**dgn-1 (Dystroglycan 1) in Caenorhabditis elegans [Q22629]**

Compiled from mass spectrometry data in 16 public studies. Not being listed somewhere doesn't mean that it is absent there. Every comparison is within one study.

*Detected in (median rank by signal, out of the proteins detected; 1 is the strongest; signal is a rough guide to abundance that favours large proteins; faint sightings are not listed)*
  whole animal | #1700 of 5500 (2 studies, 1300 to 2000)
  whole body | #2200 of 5100 (4 studies, 2000 to 3000)
  gonad | #1600 of 2500 (1 study)
  whole organism | #2400 of 4100 (6 studies, 1200 to 2800)
  young adult | #2700 of 5400 (1 study)

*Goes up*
  insoluble protein aggregates from Caenorhabditis elegans | day 6 vs day 0, wild type | 1.9× (n=3)
  whole adult Caenorhabditis elegans worms fed E. coli HT115 | adult day 12 vs adult day 2, both control RNAi | 1.8× (n=5)

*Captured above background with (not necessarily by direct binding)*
  streptavidin pull-downs of biotinylated proteins from whole L4/young adult Caenorhabditis elegans MP3 strain | SUTU-7::TurboID pull-down vs SEC-61.B TurboID control | 3.2× (n=3)
  streptavidin pull-downs of biotinylated proteins from whole L4/young adult Caenorhabditis elegans MP3 strain | SUTU-7::TurboID pull-down in maco-1 mutant vs SEC-61.B TurboID control | 3.1× (n=3)